# Mcam – Cell surface glycoprotein MUC18, Mus musculus

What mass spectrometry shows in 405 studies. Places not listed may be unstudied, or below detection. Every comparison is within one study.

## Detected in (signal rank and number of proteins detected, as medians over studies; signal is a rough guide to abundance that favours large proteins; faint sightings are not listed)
• gonadal white adipose tissue | rank 38 of 1000 (1 study)
• visceral adipose tissue | rank 150 of 6300 (2 studies, 120 to 170)
• gonadal white adipocytes | rank 170 of 7600 (1 study)
• superior mesenteric artery | rank 99 of 2400 (1 study)
• subcutaneous adipose tissue | rank 160 of 6200 (2 studies, 120 to 200)
• gonadal adipose tissue | rank 240 of 6400 (1 study)
• bEnd.3 cells | rank 230 of 5300 (2 studies, 210 to 250)
• aortic root | rank 160 of 2400 (1 study)
• epididymal white adipose tissue | rank 260 of 5500 (4 studies, 190 to 330)
• subcutaneous white adipose tissue | rank 280 of 6100 (3 studies, 270 to 460)
• B16-F10 cells | rank 320 of 7400 (1 study)
• middle cerebral artery | rank 130 of 1100 (1 study)
• intestinal smooth muscle | rank 130 of 960 (1 study)
• small mesenteric artery | rank 160 of 1100 (1 study)
• aortic arch | rank 230 of 1900 (2 studies, 160 to 300)
• stomach | rank 470 of 7700 (3 studies, 450 to 800)
• liver endothelial cells | rank 350 of 4100 (1 study)
• thoracic aorta | rank 370 of 4400 (2 studies, 230 to 510)
• aorta | rank 310 of 2800 (6 studies, 190 to 450)
• adipose tissue | rank 480 of 6500 (1 study)
• kidney glomerulus | rank 600 of 8800 (1 study)
• lung | rank 470 of 5000 (21 studies, middle half 330 to 660)
• large intestine | rank 580 of 7300 (1 study)
• mesangial cells | rank 410 of 3500 (1 study)
• intestine | rank 670 of 7600 (3 studies, 570 to 1200)
• cardiac outflow tract | rank 610 of 6200 (1 study)
• liver sinusoidal endothelial cells | rank 630 of 6500 (1 study)
• ascites | rank 390 of 1500 (2 studies, 320 to 460)
• lung endothelial cells | rank 310 of 900 (1 study)
• peripheral nerve | rank 580 of 2900 (1 study)
• spermatogonia | rank 840 of 5900 (2 studies, 780 to 900)
• circle of Willis | rank 700 of 4000 (1 study)
• cecal submucosal edema | rank 520 of 2100 (1 study)
• urine | rank 530 of 2000 (1 study)
• glomeruli | rank 1200 of 9700 (1 study)
• B16 cells | rank 890 of 5600 (1 study)
• pluripotent stem cells | rank 1000 of 7000 (1 study)
• pancreatic ductal adenocarcinoma xenograft (Homo sapiens with Mus musculus) | rank 680 of 2800 (1 study)
• sciatic nerve | rank 960 of 5500 (6 studies, 460 to 1300)
• small intestine | rank 1000 of 6000 (2 studies, 990 to 1000)
• brown adipose tissue | rank 880 of 4300 (11 studies, middle half 740 to 1100)
• jejunum | rank 1100 of 5400 (3 studies, 630 to 1400)
• lung tumor | rank 1000 of 5000 (2 studies, 670 to 1400)
• colon (Mus musculus with Citrobacter rodentium) | rank 1000 of 4700 (1 study)
• back skin | rank 900 of 3600 (1 study)
• glomerulus | rank 1200 of 6100 (5 studies, 520 to 2300)
• spermatocytes | rank 1300 of 7000 (1 study)
• skin | rank 1200 of 5500 (2 studies, 1100 to 1300)
• mammary xenograft tumor (Homo sapiens with Mus musculus) | rank 1500 of 8100 (1 study)
• colon | rank 970 of 3300 (12 studies, middle half 850 to 1100)
• ovary | rank 1400 of 6900 (2 studies, 1200 to 1600)
• liver-recruited macrophages | rank 1200 of 4600 (1 study)
• blood plasma | rank 570 of 1100 (5 studies, 330 to 600)
• diaphragm | rank 1400 of 6100 (1 study)
• neuroblastoma tumor | rank 1700 of 8200 (2 studies, 1600 to 1800)
• cerebral microvessels | rank 890 of 2300 (1 study)
• dorsal root ganglion | rank 1700 of 7900 (3 studies, 1000 to 1800)
• cerebrospinal fluid | rank 830 of 1900 (4 studies, 710 to 1000)
• right atrium | rank 1400 of 5500 (2 studies)
• mIMCD-3 cells | rank 1400 of 5100 (2 studies, 930 to 1800)
• heart infarct border zone | rank 1000 of 2900 (1 study)
• small cell lung cancer cells | rank 1500 of 5700 (1 study)
• podocytes | rank 1700 of 7400 (1 study)
• embryonic fibroblasts | rank 1600 of 6400 (16 studies, middle half 1200 to 2300)
• ileum | rank 1300 of 3800 (2 studies, 590 to 2000)
• intestinal villus | rank 660 of 1000 (1 study)
• cardiomyocytes | rank 1400 of 3900 (2 studies, 980 to 1700)
• tendon | rank 1300 of 3600 (1 study)
• left ventricle | rank 1500 of 4800 (5 studies, 1400 to 1800)
• left atrium | rank 1600 of 5300 (2 studies, 1500 to 1700)
• forepaw | rank 1300 of 3500 (1 study)
• right ventricle | rank 1600 of 4900 (3 studies, 1600 to 1900)
• tibialis anterior muscle | rank 1200 of 3000 (1 study)
• cecum | rank 1500 of 4200 (1 study)
• heart left ventricle | rank 1500 of 4200 (5 studies, 850 to 1900)
• neural stem cells | rank 1800 of 6000 (2 studies, 1700 to 1900)
• brainstem | rank 1700 of 5000 (2 studies, 1500 to 1800)
• glomerular endothelial cells | rank 1500 of 4000 (1 study)
• cerebellum | rank 1800 of 5700 (6 studies, 1100 to 2700)
• embryonic cerebral cortex | rank 1900 of 6200 (2 studies, 1500 to 2300)
• distal colon | rank 1900 of 6000 (1 study)
• lymph node fibroblastic reticular cells | rank 1300 of 2800 (1 study)
• heart | rank 1600 of 3900 (29 studies, middle half 1200 to 2100)
• quadriceps muscle | rank 1600 of 4000 (3 studies, 980 to 1700)
• skeletal muscle | rank 1600 of 3700 (10 studies, middle half 1200 to 1800)
• soleus muscle | rank 1900 of 4800 (5 studies, 960 to 2200)
• lung neutrophils | rank 1700 of 3800 (1 study)
• neocortex | rank 2000 of 5100 (1 study)
• paw skin | rank 2300 of 6900 (2 studies, 2200 to 2400)
• proximal colon | rank 2100 of 5900 (1 study)
• cortex | rank 2100 of 5400 (2 studies, 1600 to 2500)
• pancreas | rank 2400 of 7000 (3 studies, 1500 to 3500)
• muscle | rank 1700 of 3500 (2 studies, 1300 to 2100)
• spinal cord | rank 1700 of 3400 (4 studies, 1200 to 2300)
• CGR8 cells | rank 2300 of 6000 (1 study)
• spleen | rank 2700 of 7800 (8 studies, middle half 2100 to 3400)
• muscle stem cells | rank 2300 of 5900 (2 studies, 790 to 3800)
• embryo head | rank 2600 of 7400 (1 study)
• prostate | rank 1700 of 3100 (2 studies, 1600 to 1800)
• gastrocnemius muscle | rank 1900 of 3800 (4 studies, 1100 to 2100)
• Neuro-2a cells | rank 2200 of 5200 (2 studies, 2100 to 2300)
• thalamus | rank 2900 of 8800 (1 study)
• corpus callosum | rank 2300 of 5100 (2 studies, 1800 to 2700)
• embryonic stem cells | rank 2300 of 5200 (21 studies, middle half 2000 to 2600)
• Y1 cells | rank 1800 of 3400 (1 study)
• midbrain | rank 2300 of 5100 (1 study)
• cultured hippocampal neurons | rank 2100 of 4400 (1 study)
• testis | rank 2600 of 6600 (6 studies, 1100 to 3800)
• 3T3-L1 adipocytes | rank 1500 of 2200 (1 study)
• kidney | rank 2600 of 5800 (19 studies, middle half 2200 to 2900)
• gastruloids | rank 2400 of 5000 (1 study)
• MEF cells | rank 2400 of 5100 (1 study)
• MPC3 cells | rank 1700 of 2500 (1 study)
• fetal liver HSPCs | rank 2200 of 3800 (1 study)
• thymus | rank 3100 of 7900 (2 studies, 2000 to 4300)
• lung fibroblasts | rank 3000 of 7100 (1 study)
• submandibular gland | rank 2300 of 3900 (1 study)
• hypothalamus | rank 3100 of 6700 (4 studies, 2600 to 3800)
• LM3 cells | rank 2900 of 5800 (1 study)
• CD8+ T cells | rank 3400 of 7700 (2 studies, 2200 to 4600)
• forebrain | rank 3400 of 7600 (1 study)
• cancer-associated fibroblasts | rank 2900 of 5500 (1 study)
• sublingual gland | rank 2500 of 3900 (1 study)
• striatum | rank 3300 of 6700 (4 studies, 2100 to 3600)
• cultured microglia | rank 3300 of 7000 (1 study)
• brain | rank 3100 of 6000 (24 studies, middle half 2600 to 3500)
• neural retina | rank 3200 of 6200 (2 studies, 2700 to 3600)
• pancreatic epithelial cells | rank 3000 of 5400 (1 study)
• nucleus pulposus | rank 2700 of 4300 (1 study)
• reprogrammed hepatocytes | rank 2500 of 3800 (1 study)
• cerebral cortex | rank 3300 of 6600 (7 studies, 770 to 4600)
• somites | rank 3600 of 7500 (1 study)
• retina | rank 3300 of 6100 (5 studies, 1400 to 3800)
• hippocampus | rank 3200 of 5400 (18 studies, middle half 2700 to 3500)
• nucleus accumbens | rank 3200 of 5400 (1 study)
• bone marrow neutrophils | rank 2800 of 4200 (1 study)
• tenocytes | rank 3500 of 6200 (1 study)
• head | rank 3500 of 5800 (1 study)
• cortical astrocytes | rank 3700 of 6500 (1 study)
• liver | rank 3600 of 6000 (39 studies, middle half 3000 to 4000)
• anterior presomitic mesoderm | rank 4100 of 7500 (1 study)
• bone marrow | rank 4200 of 7600 (2 studies, 3600 to 4700)
• blood myeloid cells | rank 3700 of 6000 (1 study)
• spinal cord stem cell cultures | rank 4500 of 7700 (1 study)
• MH22a cells | rank 4200 of 6300 (1 study)
• brain endothelial cells | rank 4500 of 7200 (1 study)
• prefrontal cortex | rank 4200 of 6400 (1 study)
• posterior presomitic mesoderm | rank 4700 of 7400 (1 study)
• hippocampal graft (Homo sapiens with Mus musculus) | rank 4900 of 7600 (1 study)
• pancreatic islets | rank 5200 of 8400 (3 studies, 2100 to 5900)
• fibroblasts | rank 5300 of 7900 (1 study)

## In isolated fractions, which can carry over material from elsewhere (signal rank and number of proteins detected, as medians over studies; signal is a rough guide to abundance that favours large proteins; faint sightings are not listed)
• dermal microvascular endothelial cells, extracellular vesicles | rank 57 of 3300 (1 study)
• embryonic stem cells, cell surface | rank 35 of 1000 (1 study)
• B16-F1R2 cells, extracellular vesicles | rank 47 of 1500 (1 study)
• gonadal white adipocytes, culture medium | rank 110 of 6900 (1 study)
• B16-F1 cells, extracellular vesicles | rank 63 of 1500 (1 study)
• adipocytes, extracellular vesicles | rank 74 of 1800 (1 study)
• TKE2 cells, extracellular vesicles | rank 61 of 1200 (1 study)
• M1 myeloid leukemia cells, cell surface | rank 64 of 800 (1 study)
• B16-F10 cells, extracellular vesicles | rank 92 of 1400 (2 studies, 52 to 130)
• urinary bladder, integral membranes | rank 130 of 1800 (1 study)
• embryonic fibroblasts, culture medium | rank 180 of 2200 (2 studies, 120 to 240)
• small intestinal epithelial cells, membranes | rank 340 of 6400 (1 study)
• lung, nuclear extract | rank 380 of 7400 (1 study)
• embryonic fibroblasts, membranes | rank 310 of 3700 (1 study)
• lung, integral membranes | rank 260 of 2200 (1 study)
• Melan-A cells, extracellular vesicles | rank 200 of 830 (1 study)
• brain endothelial cells, culture medium | rank 410 of 2000 (1 study)
• lung, soluble fraction | rank 420 of 1900 (1 study)
• brain endothelial cells, extracellular vesicles | rank 710 of 4900 (1 study)
• lung, extracellular vesicles | rank 540 of 2600 (1 study)
• lung, insoluble fraction | rank 530 of 2000 (1 study)
• brain microvessels, microvascular fragments | rank 1200 of 9100 (1 study)
• heart, membranes | rank 860 of 4900 (1 study)
• brain and spinal cord, myelin | rank 860 of 4400 (1 study)
• primary myoblasts, cytoplasm | rank 1000 of 3800 (1 study)
• heart left ventricle, soluble fraction | rank 1300 of 5500 (1 study)
• small intestinal epithelial cells, cytosol | rank 1200 of 4900 (1 study)
• pancreas, soluble fraction | rank 1100 of 4000 (1 study)
• brown adipose tissue, mitochondria | rank 1200 of 4300 (1 study)
• kidney, nuclear extract | rank 2000 of 7200 (1 study)
• bone marrow, membranes | rank 2500 of 8900 (1 study)

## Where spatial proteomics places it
• plasma membrane | cortical neurons, E14TG2a cells

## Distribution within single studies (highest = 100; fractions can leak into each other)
• mesangial cells 100, glomerular endothelial cells 15
• brain 100, kidney 88, liver 38
• intestinal smooth muscle 100, intestinal villus 16, intestinal crypt (Paneth cell-enriched) 14
• lung 100
• cultured microglia 100
• cerebellum 100, hippocampus 44, cerebral cortex 36
• brain 100, kidney 89, liver 56
• gonadal adipose tissue 100, subcutaneous white adipose tissue 80, lung 60, stomach 50, down to bone marrow 3
• sciatic nerve 100, dorsal root ganglion 48, dorsal spinal cord 38, paw skin 32
• fractions of neural stem cells: nucleus 100, whole 63, cytosol 28
• somites 100, anterior presomitic mesoderm 73, posterior presomitic mesoderm 45
• fractions of 4T1 cells: motile vesicles 100, 2800 g pellet 75, large extracellular vesicles 52, small extracellular vesicles 38, down to blebbisomes 30

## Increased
• Compound 27 Elovl1 inhibitor (5 days) vs vehicle [cytoplasmic fraction of bone marrow cells from INR leukemic mice co-cultured with bone marrow endothelial cells]: 3× (n=3)
• Compound 27 Elovl1 inhibitor (7 days) vs vehicle [membrane fraction of bone marrow cells from INR leukemic mice co-cultured with bone marrow endothelial cells]: 2.2× (n=3)
• Fa2h knockout vs wild type, at 13 months of age [myelin purified from brains of mice]: 1.7× (n=3)
• 4 weeks vs 1 week of age [brain of C57BL/6J mice]: 1.8× (n=9)
• high-fat diet vs normal chow diet [interscapular brown adipose tissue of mice]: 1.4× (n=4)
• CYLD-deficient vs wild-type, day 3 of reprogramming [mouse embryonic fibroblasts and early iPSC colonies during reprogramming with Yamanaka factors]: 2.4× (n=3)
• Clpp knockout vs control, both with non-targeting siRNA [immortalized mouse embryonic fibroblasts]: 1.9× (n=3)
• CLPP siRNA vs control, both treated with 1.5 mM IMT for 48 h [mouse embryonic fibroblasts]: 1.9× (n=4)
• 2iL to serum/LIF for 1 day vs 2iL [mouse E14Tg2a embryonic stem cells]: 2.2× (n=3)
• 2iL to serum/LIF for 3 days vs 2iL [mouse E14Tg2a embryonic stem cells]: 1.6× (n=3)
• nephrin immunization vs PBS control [isolated glomeruli from kidneys of mice]: 1.8× (n=6)
• Bud23 knockout (Mck-Cre) vs Cre-negative littermate control [hearts of 26-day-old Bud23 fl/fl mice]: 1.8× (n=3)
• day 4 neutrophils vs day 0 progenitors, control cells [neutrophils differentiated from mouse Hoxb8 cells for 4 days vs mouse Hoxb8 cell-derived progenitors, before differentiation]: quantified only in d4 control (n=3)
• high-fat diet-induced obesity vs chow-fed control [inguinal white adipose tissue of adult male C57BL/6J mice]: 2.5× (n=5)
• unilateral ureteral obstruction vs sham operation [kidney of adult mice]: 15× (n=5)
• Pkd1nl/nl vs wild type [extracted fraction of kidneys from mice]: 7.1× (n=4)
• high-fat diet, L-NAME and chronic hypoxia vs standard chow diet [left ventricle of adult mice]: 1.5× (n=5)
• chronic hypoxia added to high-fat diet and L-NAME vs high-fat diet and L-NAME alone [left ventricle of adult mice]: 1.5× (n=5)
• CDAHFD vs regular chow [liver of mice]: 1.5× (n=6)
• CCl4 vs olive oil control [liver of male C57BL/6 mice]: 1.5× (n=3)
• hepatocyte Tsc1 knockout with RagA GTP vs wild type [livers of adult female mice after 24 h fasting]: 1.4× (n=4)
• fast food-mimicking diet vs low-fat diet, both at 22 °C for 24 weeks [liver of adult male mice]: 1.6× (n=6)
• osmotic stress (sucrose 450 mosm/L, 24 h) vs control medium, both mock transfected [mouse embryonic fibroblast (MEF) cells]: 3.5× (n=5)
• osmotic stress (sucrose 450 mosm/L, 24 h) vs control medium, both Bpgm knockdown [mouse embryonic fibroblast (MEF) cells]: 3.8× (n=5)
• tirapazamine-resistant subline (kept in 5 µM tirapazamine) vs parental line [mouse MH22a hepatoma cells]: 2.1× (n=3)
• high-fat diet, L-NAME and chronic hypoxia vs standard chow diet [right ventricle of adult mice]: 1.6× (n=4)
• chronic hypoxia vs standard chow diet (normoxia) [right ventricle of adult mice]: 1.8× (n=4)
• chronic hypoxia added to high-fat diet and L-NAME vs high-fat diet and L-NAME alone [right ventricle of adult mice]: 1.6× (n=5)
• round spermatids vs late diplotene spermatocytes [sorted male germ cells from mouse testis]: 5.1× (n=3)
• spared nerve injury vs sham surgery, 14 days after [sciatic nerve of 4-week-old female mice]: 1.7× (n=5)
• spared nerve injury vs sham surgery, 14 days after [sciatic nerve of 4-week-old male mice]: 1.8× (n=6)
• homozygous R349P desmin knock-in vs wild type, type I fibers [laser-microdissected type I fibers of soleus and tibialis anterior muscle from mice]: 2.9× (n=3)
• homozygous R349P desmin knock-in vs wild type, type IIa fibers [laser-microdissected type IIa fibers of soleus and tibialis anterior muscle from mice]: 5× (n=3)
• human aromatase overexpression (AROM+) vs wild type [testis of 11-month-old male mice]: 1.7× (n=3)

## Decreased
• Lactobacillus reuteri lysate vs untreated, day 8 of differentiation [3T3-L1 adipocytes differentiated in culture]: 2.8× (n=4)
• obese vs lean mice, ultracentrifugation-isolated AdEVs [adipocyte-derived extracellular vesicles from epididymal white adipose tissue of male C57BL/6J mice, isolated by ultracentrifugation]: 1.9× (n=4)
• high-fat diet vs normal chow diet [aorta arch of adult male Ldlr-/- mice]: 1.8× (n=5)
• angiotensin II infusion vs saline [aorta segments of adult male Apoe-/- mice]: 1.9× (n=48)
• angiotensin II infusion vs saline [aorta segments of adult male Ldlr-/- mice]: 1.7× (n=48)
• high-fat diet vs regular chow diet, 6 months [aorta of Ldlr-deficient mice]: 2.8× (n=4)
• smooth muscle Srf knockout vs Cre-negative control [whole aorta of Srf-floxed mice treated with tamoxifen]: 1.8× (n=6)
• 12 days after Trypanosoma brucei brucei infection vs before infection, in haptoglobin-knockout mice [blood plasma of haptoglobin-knockout mice]: 1.9× (n=3)
• DSS colitis day 80 vs healthy [decellularized extracellular matrix of colon from mice]: 2.8× (n=5)
• oxaliplatin (50 uM, 48 h) vs vehicle [cultured dorsal root ganglion explants of adult wild-type mice]: 1.5× (n=4)
• day 3 vs day 0 of reprogramming, wild-type [mouse embryonic fibroblasts and early iPSC colonies during reprogramming with Yamanaka factors]: 4.7× (n=3)
• day 3 vs day 0 of reprogramming, CYLD-deficient [mouse embryonic fibroblasts and early iPSC colonies during reprogramming with Yamanaka factors]: 2.5× (n=3)
• Lonp1 siRNA knockdown (48 h) vs non-targeting siRNA [immortalized mouse embryonic fibroblasts]: 4.1× (n=3)
• Clpp knockout plus Lonp1 knockdown vs control [immortalized mouse embryonic fibroblasts]: 1.8× (n=3)
• Lonp1 siRNA knockdown vs non-targeting siRNA, both in Clpp knockout cells [immortalized mouse embryonic fibroblasts]: 3.4× (n=3)
• 1.5 mM IMT (48 h) vs untreated control [mouse embryonic fibroblasts]: 1.6× (n=4)
• 48 h of epiblast-like cell induction vs untreated [mouse embryonic stem cells (E14TG2a) differentiated towards epiblast-like cells]: 1.7× (n=4)
• 72 h of epiblast-like cell induction vs untreated [mouse embryonic stem cells (E14TG2a) differentiated towards epiblast-like cells]: 3.5× (n=4)
• NOD vs B6 strain background [mouse embryonic stem cell lines cultured in 2i medium without feeders]: 1.5× (n=9)
• 2i + LIF medium vs serum + LIF medium [46C mouse embryonic stem cells]: 1.8× (n=2)
• epiblast-like cells (48 h differentiation) vs naive embryonic stem cells, both wild type [epiblast-like cells differentiated for 48 h from mouse J1 embryonic stem cells vs naive mouse J1 embryonic stem cells cultured in 2i/LIF]: 3.5× (n=3)
• 8 weeks high-fat diet vs 8 weeks regular chow [epididymal visceral white adipose tissue of mice]: 3.4× (n=5)
• 4 weeks high-fat diet then 4 weeks chow vs 8 weeks regular chow [epididymal visceral white adipose tissue of mice]: 5.5× (n=5)
• cyclopiazonic acid (36 h) vs untreated [cranial motor neurons induced from mouse embryonic stem cells]: 1.5× (n=2)
• 72 h vs 0 h [mouse embryonic stem cell-derived gastruloids]: 2.5× (n=3)
• 96 h vs 0 h [mouse embryonic stem cell-derived gastruloids]: quantified only in 0 h (n=3)
• 120 h vs 0 h [mouse embryonic stem cell-derived gastruloids]: quantified only in 0 h (n=3)
• 48 h vs 0 h [mouse embryonic stem cell-derived gastruloids]: 2.2× (n=3)
• medium from Atg7 knockout adipocytes vs medium from wild type adipocytes, both on high-fat diet [medium conditioned for 24 h by gonadal white adipose tissue adipocytes from high-fat-diet-fed mice]: 6.3× (n=4)
• Foxn1 overexpression vs GFP control, both in normoxia [cultured mouse keratinocytes co-cultured with dermal fibroblasts]: 2.3×
• 30% caloric restriction vs ad libitum feeding, both with vehicle [kidney of adult male C57Bl6 mice]: quantified only in ad libitum (n=5)
• 4 weeks vs 1 week of age [kidney of C57BL/6J mice]: 3× (n=10)
• 4 weeks vs 1 week of age [liver of C57BL/6J mice]: 1.9× (n=10)
• E15.5 vs E14 [neocortex lysate of CD-1 mice]: 1.6× (n=3)
• P0 vs E17 [neocortex lysate of CD-1 mice]: 3.1× (n=3)
• Mettl9 knockout vs wild type [neural stem cells differentiated in culture from mouse E14 embryonic stem cells]: 1.7× (n=3)
• 24 h 2D culture of primary hepatocytes vs whole liver [primary hepatocytes isolated from liver of adult male C57BL/6NTac mice and 2D-cultured vs liver of adult male C57BL/6NTac mice]: quantified only in Liver (n=8)
• retinoic acid (36 h) vs untreated [in vitro cultured undifferentiated spermatogonia from mouse testis]: 1.4× (n=3)
• 4 weeks vs 1 week of age [spleen of C57BL/6J mice]: 1.9× (n=10)
• cold (5 °C) vs thermoneutral (30 °C), 3 weeks [subcutaneous white adipose tissue of male C57BL/6J mice]: 2.2× (n=5)
• smooth muscle-specific LRP1 knockout vs wild type [superior mesenteric artery of 14-week-old mice]: 2.1× (n=4)
• proximal tubule megalin deletion vs Cre-negative control, before cardiac arrest and CPR [24 h urine collections from adult LRP2(fl/fl);apoE-Cre mice]: 2.8× (n=2)

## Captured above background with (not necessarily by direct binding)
• FZD4-BioID pull-down vs GFP-BioID pull-down [streptavidin pull-downs of V5-FZD4-BioID from mouse bEnd.3 brain endothelial cells vs streptavidin pull-downs of GFP-BioID from mouse bEnd.3 brain endothelial cells]: 18× (n=2)
• TH-Cre;Rosa26-TurboID biotinylated-protein pull-down vs wild-type without TurboID [streptavidin pull-downs from brainstem of adult mice]: quantified only in TurboID mice (n=3)
• light irradiation (100 mA) vs no light [biotin-labeled proteins enriched from mouse cerebellum after in vivo photo-proximity labeling with GRID2 nanobody Nb381-DBF and labeling reagent 1]: 2.1× (n=2)
• light irradiation (100 mA) vs no light [biotin-labeled proteins enriched from mouse cerebellum after in vivo photo-proximity labeling with GRID2 nanobody Nb381-DBF and labeling reagent 2]: 2.2× (n=2)
• light irradiation (100 mA) vs no light [biotin-labeled proteins enriched from mouse cerebellum after in vivo photo-proximity labeling with GRID2 nanobody Nb381-DBF and labeling reagent 3 (Hyd-PEG4-dBt)]: 3× (n=2)
• Nb381-DBF (GRID2-targeted) vs MBF-COOH photosensitizer [biotin-labeled proteins enriched from mouse cerebellum after in vivo photo-proximity labeling with labeling reagent 2]: 2.3× (n=2)

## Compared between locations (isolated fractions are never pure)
• MoVes vs small EVs [extracellular vesicles from mouse 4T1 breast cancer cells]: 2.9× higher (n=3)
• MoVes vs large EVs [extracellular vesicles from mouse 4T1 breast cancer cells]: 1.7× higher (n=3)
• brain capillary fraction vs whole brain lysate [Mus musculus]: 6.3× higher (n=4)
• crypt region (Paneth cell-enriched) vs smooth muscle [laser-capture microdissected regions of mouse small intestine]: 7× lower (n=3)
• kidney vs liver, ZT4 [Mus musculus nuclear extract]: 4.4× higher (n=3)
• kidney vs liver, ZT7 [Mus musculus nuclear extract]: 3.1× higher (n=3)
• liver vs brain [Mus musculus]: 2.6× lower (n=2)
• liver vs brain [Mus musculus]: 1.8× lower (n=2)
• lung vs kidney [Mus musculus]: quantified only in lung (n=3)
• lung vs liver, ZT7 [Mus musculus nuclear extract]: 44× higher (n=3)
• lung vs liver, ZT10 [Mus musculus nuclear extract]: 41× higher (n=3)
• mesangial cells vs endothelial cells [Mus musculus]: 6.3× higher (n=5)
• nucleus vs cytosol [mouse neural stem cells]: 3.5× higher (n=4)
• right atrium vs right ventricle [heart tissue of mice]: 1.9× higher (n=3)
• epithelial cell-enriched fraction vs whole jejunum tissue [Mus musculus]: 1.8× lower (n=9)
• tendon vs central muscle [soleus muscle of mice, dissected into parts]: 3.4× higher (n=4)
• tendon vs muscle-tendon junction [soleus muscle of mice, dissected into parts]: 3.2× higher (n=4)

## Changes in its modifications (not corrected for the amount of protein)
• S608 phosphorylation (Q8R2Y2): insulin stimulation vs no insulin, both untreated [3T3-L1 adipocytes differentiated in culture from fibroblasts]: 4.3× lower (n=4)
• T523 O-GalNAc glycosylation (Q8R2Y2): Galnt3 knockout vs wild type [submandibular gland of six-month-old male mice]: 2.9× higher (n=2)
• Y643 phosphotyrosine (Q8R2Y2): Fgfr2 lacking exon 18 vs full-length Fgfr2 [mouse NMuMG mammary epithelial cells stably expressing the indicated construct]: quantified only in Fgfr2-FL (n=3)